Rattus norvegicus Uso1 (General vesicular transport factor p115)

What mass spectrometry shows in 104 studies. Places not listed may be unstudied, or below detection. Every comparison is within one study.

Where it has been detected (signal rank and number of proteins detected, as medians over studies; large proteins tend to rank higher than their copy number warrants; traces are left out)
* neurointermediate lobe of pituitary	rank 250 of 7400 (2 studies, 230 to 270)
* prostate	rank 230 of 3900 (1 study)
* INS-1E cells	rank 340 of 6300 (2 studies, 150 to 530)
* cardiac fibroblasts	rank 280 of 2800 (1 study)
* cerebellar white matter	rank 430 of 4900 (1 study)
* submandibular gland	rank 430 of 4700 (1 study)
* cerebellum molecular layer	rank 450 of 5100 (1 study)
* lateral septum	rank 400 of 3800 (1 study)
* biotube graft	rank 290 of 1600 (1 study)
* primitive heart tube	rank 640 of 7100 (1 study)
* nucleus accumbens	rank 590 of 5900 (2 studies, 540 to 630)
* cardiomyocytes	rank 450 of 3500 (4 studies, 450 to 1200)
* INS-1 cells	rank 550 of 5000 (1 study)
* cardiomyocyte-neuron co-culture	rank 390 of 2500 (1 study)
* cortical neurons	rank 460 of 3300 (2 studies, 450 to 480)
* INS-1 832/13 cells	rank 470 of 3200 (1 study)
* heart primordium	rank 710 of 7200 (1 study)
* right atrium	rank 640 of 5700 (1 study)
* left atrium	rank 650 of 5600 (1 study)
* NR8383 cells	rank 540 of 3700 (2 studies, 390 to 690)
* spermatids	rank 590 of 4200 (1 study)
* medial prefrontal cortex	rank 610 of 4500 (1 study)
* spermatocytes	rank 620 of 4300 (1 study)
* Sertoli cells	rank 650 of 4400 (1 study)
* C6 cells	rank 360 of 1300 (1 study)
* medial amygdala	rank 670 of 4500 (1 study)
* bone marrow mesenchymal stromal cells	rank 950 of 7300 (1 study)
* thymus	rank 730 of 3800 (1 study)
* liver	rank 660 of 3000 (14 studies, middle half 600 to 700)
* NR8383 macrophages	rank 450 of 1300 (1 study)
* astrocytes	rank 750 of 3700 (1 study)
* trigeminal ganglion	rank 880 of 4800 (1 study)
* hippocampus	rank 860 of 4400 (9 studies, middle half 530 to 1100)
* left ventricle	rank 970 of 5400 (1 study)
* RCS cells	rank 780 of 3400 (1 study)
* lung	rank 970 of 5100 (3 studies, 820 to 1200)
* PC12 cells	rank 820 of 3600 (3 studies, 530 to 1400)
* kidney	rank 900 of 4000 (6 studies, 790 to 1300)
* oligodendrocyte precursor cells	rank 860 of 3400 (1 study)
* right ventricle	rank 850 of 3200 (2 studies, 640 to 1100)
* spinal cord	rank 1200 of 5500 (4 studies, 660 to 1900)
* retina	rank 430 of 690 (1 study)
* heart ventricle	rank 760 of 2100 (1 study)
* frontal cortex	rank 1300 of 5800 (2 studies, 900 to 1700)
* testis	rank 950 of 3000 (4 studies, 840 to 1100)
* glomerulus	rank 1400 of 6200 (1 study)
* skeletal muscle	rank 910 of 2600 (2 studies, 860 to 950)
* brain	rank 1000 of 3200 (9 studies, middle half 980 to 1200)
* spleen	rank 960 of 2600 (1 study)
* cultured neuronal cells	rank 1500 of 6300 (1 study)
* kidney tubules	rank 1500 of 5900 (1 study)
* neocortex	rank 1100 of 3300 (1 study)
* cerebral cortex	rank 1300 of 3900 (1 study)
* primary hepatocytes	rank 940 of 2200 (1 study)
* heart left ventricle	rank 1200 of 3300 (4 studies, 620 to 1800)
* spinal dorsal horn	rank 900 of 1700 (1 study)
* colon	rank 940 of 1800 (1 study)
* ependymal cells	rank 770 of 1100 (1 study)
* visual cortex	rank 1200 of 1900 (1 study)
* muscle	rank 1000 of 1400 (1 study)
* heart	rank 1200 of 2100 (11 studies, middle half 1200 to 1500)
* R28 cells	rank 1700 of 4200 (1 study)
* atrial cardiomyocytes	rank 1800 of 4400 (1 study)
* ovary	rank 1500 of 2400 (1 study)

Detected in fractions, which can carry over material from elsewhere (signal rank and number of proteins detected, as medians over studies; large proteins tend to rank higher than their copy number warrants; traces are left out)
* INS-1E cells, cytoplasm	rank 430 of 6800 (1 study)
* INS-1E cells, membranes	rank 690 of 9300 (1 study)
* L6 myoblasts, membranes	rank 710 of 6200 (1 study)
* cultured neurons, membranes	rank 500 of 2300 (1 study)
* hippocampus, synaptoneurosomes	rank 700 of 3800 (1 study)
* right ventricle, mitochondria	rank 700 of 2500 (1 study)
* frontal cortex, synaptosomes	rank 1300 of 6700 (1 study)
* liver, microsomes	rank 1200 of 5400 (1 study)
* INS-1E cells, nucleus	rank 1600 of 9300 (1 study)

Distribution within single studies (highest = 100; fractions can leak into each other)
* liver 100, kidney 57, brain 45, testis 42, down to heart 25
* fractions of INS-1E cells: cytoplasm 100, whole 58, membranes 44, nucleus 19

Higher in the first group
* angiotumoroids of primary rat breast tumor cells co-cultured with adipose-derived microvascular fragments in low-attachment culture vs spheroids of primary rat breast tumor cells grown in low-attachment culture; angiotumoroid (tumor cells plus microvascular fragments) vs tumor cell spheroid: 1.7× (n=4)

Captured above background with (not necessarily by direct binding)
* anti-AKAP2 immunoprecipitations from primary rat cardiac fibroblasts; AKAP2 immunoprecipitation vs control IgG: 9.3× (n=3)

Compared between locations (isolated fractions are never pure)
* Rattus norvegicus; brain vs liver: 1.5× lower (n=3)
* Rattus norvegicus INS-1E cells; membrane fraction vs total lysate: 1.6× lower (n=3)
* Rattus norvegicus INS-1E cells; nucleus vs total lysate: 3.1× lower (n=3)
* Rattus norvegicus; liver vs brain: 2.1× higher (n=8, technical repeats)
* Rattus norvegicus; skeletal muscle vs liver, both fresh frozen: 2.8× lower (n=4)
* heart tissue of rats; right atrium vs right ventricle: 1.8× higher (n=3)
* Rattus norvegicus; testis vs liver, both fresh frozen: 2.1× lower (n=4)